## Toxoplasma gondii Eukaryotic translation initiation factor 3 subunit E (TGGT1_273520)

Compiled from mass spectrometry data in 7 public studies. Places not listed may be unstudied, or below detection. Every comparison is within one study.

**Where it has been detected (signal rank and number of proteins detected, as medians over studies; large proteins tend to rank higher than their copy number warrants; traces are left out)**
* tachyzoites	rank 200 of 4400 (3 studies, 180 to 240)
* cultured cells	rank 230 of 2600 (1 study)

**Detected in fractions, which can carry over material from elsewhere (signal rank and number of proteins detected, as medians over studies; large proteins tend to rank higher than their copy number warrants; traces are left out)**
* tachyzoites, cytoskeleton	rank 140 of 980 (1 study)

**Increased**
* cultured human cells | Toxoplasma gondii infection vs uninfected | quantified only in infected (n=6)

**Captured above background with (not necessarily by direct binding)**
* anti-HA immunoprecipitations from Toxoplasma gondii tachyzoites | SDHB-HA pull-down vs QCR2-HA pull-down | 2.9-fold (n=4)